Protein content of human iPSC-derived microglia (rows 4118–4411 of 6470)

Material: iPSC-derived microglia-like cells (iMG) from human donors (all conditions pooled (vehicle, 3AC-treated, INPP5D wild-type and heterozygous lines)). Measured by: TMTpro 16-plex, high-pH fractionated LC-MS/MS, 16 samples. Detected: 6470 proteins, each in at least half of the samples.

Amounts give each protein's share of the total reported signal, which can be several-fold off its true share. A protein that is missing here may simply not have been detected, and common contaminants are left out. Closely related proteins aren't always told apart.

rank	gene name	description	share (ppm)
4118	KIF15	Kinesin-like protein KIF15	35
4119	EXOSC4	Exosome complex component RRP41	35
4120	VPS37A	Vacuolar protein sorting-associated protein 37A	35
4121	POU2F2	POU domain protein	35
4122	ZMAT2	Zinc finger matrin-type protein 2	35
4123	HLA-B	HLA class I histocompatibility antigen, B alpha chain	35
4124	AGR2	Anterior gradient protein 2 homolog	35
4125	CRBN	Protein cereblon	35
4126	GCC1	GRIP and coiled-coil domain-containing protein 1	35
4127	RAB28	Ras-related protein Rab-28	35
4128	SCLT1	Sodium channel and clathrin linker 1	35
4129	LYST	Lysosomal-trafficking regulator	35
4130	XPR1	Solute carrier family 53 member 1	35
4131	EDEM3	ER degradation-enhancing alpha-mannosidase-like protein 3	35
4132	PHKB	Phosphorylase b kinase regulatory subunit beta	35
4133	MED20	Mediator of RNA polymerase II transcription subunit 20	35
4134	WDR55	WD repeat-containing protein 55	35
4135	SLC12A2	Solute carrier family 12 (Sodium/potassium/chloride transporters), member 2, isoform CRA_a	35
4136	GSDMD	Gasdermin-D	35
4137	GATC	Glutamyl-tRNA(Gln) amidotransferase subunit C, mitochondrial	35
4138	UCKL1	Uridine-cytidine kinase-like 1	34
4139	ILRUN	Protein ILRUN	34
4140	KLC2	Kinesin light chain 2	34
4141	SMYD5	Protein-lysine N-trimethyltransferase SMYD5	34
4142	KHK	Ketohexokinase	34
4143	EXOSC7	Exosome complex component RRP42	34
4144	NT5C2	Cytosolic purine 5'-nucleotidase	34
4145	MAPK7	Mitogen-activated protein kinase 7	34
4146	RNF166	E3 ubiquitin-protein ligase RNF166	34
4147	DDX55	ATP-dependent RNA helicase DDX55	34
4148	ORC5	Origin recognition complex subunit 5	34
4149	FNBP4	Formin-binding protein 4	34
4150	VIPAS39	Spermatogenesis-defective protein 39 homolog	34
4151	RBM3	RNA-binding protein 3	34
4152	UBA52	Ubiquitin-ribosomal protein eL40 fusion protein	34
4153	L3HYPDH	Trans-3-hydroxy-L-proline dehydratase	34
4154	RMND5A	E3 ubiquitin-protein transferase RMND5A	34
4155	CASP7	Caspase-7	34
4156	SYPL1	Synaptophysin-like protein 1	34
4157	ATL2	Atlastin-2	34
4158	TMEM126A	Transmembrane protein 126A	34
4159	MRPL21	Large ribosomal subunit protein bL21m	34
4160	TMEM63A	Mechanosensitive cation channel TMEM63A	34
4161	MTMR10	Myotubularin-related protein 10	34
4162	RARS2	Probable arginine--tRNA ligase, mitochondrial	34
4163	ANKS1A	Ankyrin repeat and SAM domain-containing protein 1A	34
4164	TOR1AIP2	Torsin-1A-interacting protein 2	34
4165	PNKD	Probable thioesterase PNKD	34
4166	MIER1	Mesoderm induction early response protein 1	34
4167	MKRN2	E3 ubiquitin-protein ligase makorin-2	34
4168	RASEF	Ras and EF-hand domain-containing protein	34
4169	MRPL48	Large ribosomal subunit protein mL48	34
4170	TTC33	Tetratricopeptide repeat protein 33	34
4171	ARPP19	cAMP-regulated phosphoprotein 19	34
4172	NCOA3	Nuclear receptor coactivator 3	34
4173	RIGI	Antiviral innate immune response receptor RIG-I	34
4174	MRPS12	Small ribosomal subunit protein uS12m	34
4175	GPRC5C	G-protein coupled receptor family C group 5 member C	34
4176	TAPT1	Transmembrane anterior posterior transformation protein 1 homolog	34
4177	BLNK	B-cell linker protein	34
4178	MLYCD	Malonyl-CoA decarboxylase, mitochondrial	33
4179	YIPF3	Protein YIPF3	33
4180	MRPL4	Large ribosomal subunit protein uL4m	33
4181	CRELD2	Protein disulfide isomerase CRELD2	33
4182	UBE2R2	Ubiquitin-conjugating enzyme E2 R2	33
4183	CEBPZ	CCAAT/enhancer-binding protein zeta	33
4184	CNOT6L	CCR4-NOT transcription complex subunit 6-like	33
4185	IPO13	Importin-13	33
4186	CRK	Adapter molecule crk	33
4187	SRA1	Steroid receptor RNA activator 1	33
4188	SLU7	Pre-mRNA-splicing factor SLU7	33
4189	COQ8A	Atypical kinase COQ8A, mitochondrial	33
4190	AKT2	RAC-beta serine/threonine-protein kinase	33
4191	MFAP1	Microfibrillar-associated protein 1	33
4192	FAM98C	Protein FAM98C	33
4193	RIN2	Ras and Rab interactor 2	33
4194	AARSD1	Alanyl-tRNA editing protein Aarsd1	33
4195	TRAPPC14	Trafficking protein particle complex subunit 14	33
4196	HACL1	2-hydroxyacyl-CoA lyase 1	33
4197	MLLT1	Protein ENL	33
4198	IPCEF1	Interactor protein for cytohesin exchange factors 1	33
4199	HDDC2	5'-deoxynucleotidase HDDC2	33
4200	GAS7	Growth arrest-specific protein 7	33
4201	SOAT1	Sterol O-acyltransferase 1	33
4202	NUDCD3	NudC-like protein	33
4203	PIGG	GPI ethanolamine phosphate transferase 2	33
4204	DAP	Death-associated protein 1	33
4205	PARG	Poly (ADP-ribose) glycohydrolase	33
4206	CAMK1D	Calcium/calmodulin-dependent protein kinase type 1D	33
4207	ASCC1	Activating signal cointegrator 1 complex subunit 1	33
4208	CIAO2A	Cytosolic iron-sulfur assembly component 2A	33
4209	FBXO2	F-box only protein 2	32
4210	FANCI	Fanconi anemia group I protein	32
4211	FAM120B	Constitutive coactivator of peroxisome proliferator-activated receptor gamma	32
4212	IP6K1	Inositol hexakisphosphate kinase 1	32
4213	RNF114	E3 ubiquitin-protein ligase RNF114	32
4214	SAP30BP	SAP30-binding protein	32
4215	TAF1	Transcription initiation factor TFIID subunit 1	32
4216	FAM78A	Protein FAM78A	32
4217	HUS1	Checkpoint protein HUS1	32
4218	SCAF1	Splicing factor, arginine/serine-rich 19	32
4219	NFXL1	NF-X1-type zinc finger protein NFXL1	32
4220	ATP2C1	Calcium-transporting ATPase type 2C member 1	32
4221	ERCC2	General transcription and DNA repair factor IIH helicase subunit XPD	32
4222	ACTR10	Actin-related protein 10	32
4223	TEX10	Testis-expressed protein 10	32
4224	ADO	2-aminoethanethiol dioxygenase	32
4225	POLR3C	DNA-directed RNA polymerase III subunit RPC3	32
4226	NARS2	Asparaginyl-tRNA synthetase	32
4227	SPC24	Kinetochore protein Spc24	32
4228	MKKS	Alternative protein MKKS	32
4229	MMAA	Methylmalonic aciduria type A protein, mitochondrial	32
4230	PIGU	GPI-anchor transamidase component PIGU	32
4231	LMBRD2	G-protein coupled receptor-associated protein LMBRD2	32
4232	ARHGAP22	Rho GTPase-activating protein 22	32
4233	CTTNBP2NL	CTTNBP2 N-terminal-like protein	32
4234	CPSF3L	Integrator complex subunit 11	32
4235	RPE	Ribulose-5-phosphate-3-epimerase, isoform CRA_a	32
4236	STARD3	StAR-related lipid transfer protein 3	32
4237	FHIP2A	FHF complex subunit HOOK interacting protein 2A	32
4238	C19orf25	UPF0449 protein C19orf25	32
4239	SCRN2	Secernin-2	32
4240	VPS37C	Vacuolar protein sorting-associated protein 37C	32
4241	MRPS34	28S ribosomal protein S34, mitochondrial	32
4242	KEAP1	Kelch-like ECH-associated protein 1	32
4243	MAN1B1	Endoplasmic reticulum mannosyl-oligosaccharide 1,2-alpha-mannosidase	32
4244	DCP1B	mRNA-decapping enzyme 1B	32
4245	TBCC	Tubulin-specific chaperone C	32
4246	GOLGA7	Golgin subfamily A member 7	32
4247	POLA2	DNA polymerase alpha subunit B	32
4248	RBM34	RNA-binding protein 34	32
4249	ENGASE	Cytosolic endo-beta-N-acetylglucosaminidase	32
4250	CYBC1	Cytochrome b-245 chaperone 1	32
4251	GINS4	DNA replication complex GINS protein SLD5	32
4252	UBE2F	NEDD8-conjugating enzyme UBE2F	32
4253	L2HGDH	L-2-hydroxyglutarate dehydrogenase, mitochondrial	32
4254	TOX4	TOX high mobility group box family member 4	32
4255	TRIM3	Tripartite motif-containing protein 3	32
4256	ASL	Argininosuccinate lyase	32
4257	PRKRIP1	PRKR-interacting protein 1	32
4258	SAAL1	Protein SAAL1	32
4259	ELP2	Elongator complex protein 2	31
4260	ZNF280C	Zinc finger protein 280C	31
4261	TTYH3	Protein tweety homolog 3	31
4262	WDR24	GATOR2 complex protein WDR24	31
4263	TRMU	Mitochondrial tRNA-specific 2-thiouridylase 1	31
4264	RMDN2	Regulator of microtubule dynamics protein 2	31
4265	IRF4	Interferon regulatory factor 4	31
4266	LRRC41	Leucine-rich repeat-containing protein 41	31
4267	SLC35B2	Adenosine 3'-phospho 5'-phosphosulfate transporter 1	31
4268	RIOX1	Ribosomal oxygenase 1	31
4269	CHD3	Chromodomain-helicase-DNA-binding protein 3	31
4270	GLRX5	Glutaredoxin-related protein 5, mitochondrial	31
4271	SMPD2	Sphingomyelin phosphodiesterase 2	31
4272	FBXL18	F-box/LRR-repeat protein 18	31
4273	NUP43	Nucleoporin Nup43	31
4274	MEAF6	Chromatin modification-related protein MEAF6	31
4275	MRPS31	Small ribosomal subunit protein mS31	31
4276	PARP12	Protein mono-ADP-ribosyltransferase PARP12	31
4277	PGAM5	Serine/threonine-protein phosphatase PGAM5, mitochondrial	31
4278	DPP8	Dipeptidyl peptidase 8	31
4279	PPME1	Protein phosphatase methylesterase 1	31
4280	SHPK	FGGY_N domain-containing protein	31
4281	ZNF330	Zinc finger protein 330	31
4282	MPHOSPH8	M-phase phosphoprotein 8	31
4283	TESC	Calcineurin B homologous protein 3	31
4284	MICAL2	[F-actin]-monooxygenase MICAL2	31
4285	ODR4	Protein odr-4 homolog	31
4286	SGSH	N-sulphoglucosamine sulphohydrolase	31
4287	RAB3A	Ras-related protein Rab-3A	31
4288	TDRKH	Tudor and KH domain-containing protein	31
4289	MOCS3	Adenylyltransferase and sulfurtransferase MOCS3	31
4290	TOR1B	Torsin-1B	31
4291	ENY2	Transcription and mRNA export factor ENY2	31
4292	TMEM33	Transmembrane protein 33	31
4293	NFATC2IP	NFATC2-interacting protein	31
4294	AAGAB	Alpha- and gamma-adaptin-binding protein p34	31
4295	VASH1	Tubulinyl-Tyr carboxypeptidase 1	31
4296	HIRA	Protein HIRA	31
4297	CEP128	Centrosomal protein of 128 kDa	31
4298	GCLM	Glutamate--cysteine ligase regulatory subunit	31
4299	FARS2	Phenylalanine--tRNA ligase, mitochondrial	31
4300	VRK2	Serine/threonine-protein kinase VRK2	31
4301	CUL9	Cullin-9	31
4302	NSUN5	28S rRNA (cytosine-C(5))-methyltransferase	31
4303	ARMC10	Armadillo repeat-containing protein 10	31
4304	ADAM17	Disintegrin and metalloproteinase domain-containing protein 17	31
4305	ATXN1	Ataxin-1	31
4306	ZNF143	Zinc finger protein 143	31
4307	LAMB1	Laminin subunit beta-1	31
4308	WDR43	WD repeat-containing protein 43	31
4309	LGALS3	Galectin-3	31
4310	TK2	Thymidine kinase 2, mitochondrial	31
4311	TTC7A	Tetratricopeptide repeat protein 7A	31
4312	TMCO1	Calcium load-activated calcium channel	31
4313	WBP4	WW domain-binding protein 4	31
4314	ARHGEF11	Rho guanine nucleotide exchange factor 11	31
4315	ANAPC7	Anaphase-promoting complex subunit 7	31
4316	FOXK1	Forkhead box protein K1	31
4317	FTL	Ferritin light chain	31
4318	KIF21A	Kinesin-like protein KIF21A	30
4319	GEMIN4	Gem-associated protein 4	30
4320	MTHFS	5-formyltetrahydrofolate cyclo-ligase	30
4321	H1-2	Histone H1.2	30
4322	RNF113A	E3 ubiquitin-protein ligase RNF113A	30
4323	CEBPB	CCAAT/enhancer-binding protein beta	30
4324	ZBTB7A	Zinc finger and BTB domain-containing protein 7A	30
4325	PAIP2	Polyadenylate-binding protein-interacting protein 2	30
4326	GNPNAT1	Glucosamine 6-phosphate N-acetyltransferase	30
4327	TRMT2A	tRNA (uracil-5-)-methyltransferase homolog A	30
4328	HECA	Headcase protein homolog	30
4329	ATP11C	Phospholipid-transporting ATPase	30
4330	MERTK	Tyrosine-protein kinase Mer	30
4331	KATNAL1	Katanin p60 ATPase-containing subunit A-like 1	30
4332	SCO1	Protein SCO1 homolog, mitochondrial	30
4333	HGH1	Protein HGH1 homolog	30
4334	CENPB	Major centromere autoantigen B	30
4335	SYNJ2BP	Synaptojanin-2-binding protein	30
4336	SDCCAG8	Serologically defined colon cancer antigen 8	30
4337	NLRP1	NACHT, LRR and PYD domains-containing protein 1	30
4338	PCBP3	Poly(rC)-binding protein 3	30
4339	THTPA	Thiamine-triphosphatase	30
4340	TREX1	Three-prime repair exonuclease 1	30
4341	HECTD4	Probable E3 ubiquitin-protein ligase HECTD4	30
4342	EXOSC3	Exosome complex component RRP40	30
4343	STN1	CST complex subunit STN1	30
4344	AHCYL2	Adenosylhomocysteinase 3	30
4345	TAOK2	Serine/threonine-protein kinase TAO2	30
4346	TPRKB	EKC/KEOPS complex subunit TPRKB	30
4347	INTS8	Integrator complex subunit 8	30
4348	PARP10	Poly [ADP-ribose] polymerase	30
4349	SDE2	Splicing regulator SDE2	30
4350	PAFAH2	Platelet-activating factor acetylhydrolase 2, cytoplasmic	30
4351	NFYC	Nuclear transcription factor Y subunit gamma	30
4352	UBE2V2	Ubiquitin-conjugating enzyme E2 variant 2	30
4353	COQ6	Coenzyme Q6 homolog, monooxygenase (Yeast), isoform CRA_a	30
4354	EIF4ENIF1	Eukaryotic translation initiation factor 4E transporter	30
4355	CUTC	Copper homeostasis protein cutC homolog	30
4356	GTF2H1	General transcription factor IIH subunit 1	30
4357	NT5C3A	5'-nucleotidase	30
4358	PIEZO1	Piezo-type mechanosensitive ion channel component 1	30
4359	SCO2	Protein SCO2 homolog, mitochondrial	30
4360	ACOT8	Acyl-coenzyme A thioesterase 8	30
4361	SRR	Serine racemase	30
4362	MGMT	Methylated-DNA--protein-cysteine methyltransferase	30
4363	KAT8	Histone acetyltransferase KAT8	30
4364	MOCS2	Molybdopterin synthase catalytic subunit	30
4365	RFXANK	DNA-binding protein RFXANK	30
4366	KDM4B	Lysine-specific demethylase 4B	30
4367	PALLD	Palladin	30
4368	MLH1	DNA mismatch repair protein Mlh1	30
4369	METTL14	N(6)-adenosine-methyltransferase non-catalytic subunit METTL14	29
4370	COASY	Bifunctional coenzyme A synthase	29
4371	AP4M1	AP-4 complex subunit mu-1	29
4372	ABL2	Tyrosine-protein kinase ABL2	29
4373	SAMD9	Sterile alpha motif domain-containing protein 9	29
4374	ZNF687	Zinc finger protein 687	29
4375	BOP1	Ribosome biogenesis protein BOP1	29
4376	EMC10	ER membrane protein complex subunit 10	29
4377	CNOT11	CCR4-NOT transcription complex subunit 11	29
4378	C11orf98	Uncharacterized protein C11orf98	29
4379	RFT1	Protein RFT1 homolog	29
4380	RUFY2	RUN and FYVE domain-containing protein 2	29
4381	TFEB	Transcription factor EB	29
4382	ZFYVE1	Zinc finger FYVE domain-containing protein 1	29
4383	FBXO38	F-box only protein 38	29
4384	NSA2	Ribosome biogenesis protein NSA2 homolog	29
4385	ZNF592	Zinc finger protein 592	29
4386	DOP1B	Protein DOP1B	29
4387	PPP2R5E	Serine/threonine-protein phosphatase 2A 56 kDa regulatory subunit epsilon isoform	29
4388	ZBED1	E3 SUMO-protein ligase ZBED1	29
4389	BORCS6	BLOC-1-related complex subunit 6	29
4390	SLC29A1	Equilibrative nucleoside transporter 1	29
4391	SP3	Transcription factor Sp3	29
4392	SMC5	Structural maintenance of chromosomes protein 5	29
4393	PIP4P1	Type 1 phosphatidylinositol 4,5-bisphosphate 4-phosphatase	29
4394	RRP9	U3 small nucleolar RNA-interacting protein 2	29
4395	TADA3	Transcriptional adapter 3	29
4396	MARCHF5	E3 ubiquitin-protein ligase MARCHF5	29
4397	IFIH1	Interferon-induced helicase C domain-containing protein 1	29
4398	CIB1	Calcium and integrin-binding protein 1	29
4399	CNBP	CCHC-type zinc finger nucleic acid binding protein	29
4400	KRI1	Protein KRI1 homolog	29
4401	BRPF1	Peregrin	29
4402	SLC2A5	Solute carrier family 2, facilitated glucose transporter member 5	29
4403	PXDC1	PX domain-containing protein 1	29
4404	CHCHD6	MICOS complex subunit	29
4405	TIPRL	TIP41-like protein	29
4406	ATF7IP	Activating transcription factor 7-interacting protein 1	29
4407	BAK1	Bcl-2 homologous antagonist/killer	29
4408	NMES1	Normal mucosa of esophagus-specific gene 1 protein	29
4409	RGP1	RAB6A-GEF complex partner protein 2	29
4410	CDC34	Ubiquitin-conjugating enzyme E2 R1	29
4411	NSL1	Kinetochore-associated protein NSL1 homolog	29